# davA – 5-aminopentanamidase, Pseudomonas putida

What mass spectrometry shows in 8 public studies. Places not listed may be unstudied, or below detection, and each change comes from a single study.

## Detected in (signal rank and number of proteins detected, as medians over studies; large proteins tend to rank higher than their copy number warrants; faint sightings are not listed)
  cultured cells: #970 of 2100 (8 studies, middle half 750 to 1200)

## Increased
  isoprenol vs no isoprenol, in Pseudomonas putida KT2440 strain HGL0496 cultured in M9 glucose medium: 1.6-fold (n=3)
  isoprenol vs no isoprenol, in Pseudomonas putida KT2440 strain HGL0500 cultured in M9 glucose medium: 1.5-fold (n=3)
  isoprenol vs no isoprenol, in Pseudomonas putida KT2440 strain HGL0640 cultured in M9 glucose medium: 1.7-fold (n=3)

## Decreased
  50 uM PQQ vs DMSO, start-phase culture, in Pseudomonas putida KT2440 cells: 2.4-fold (n=4)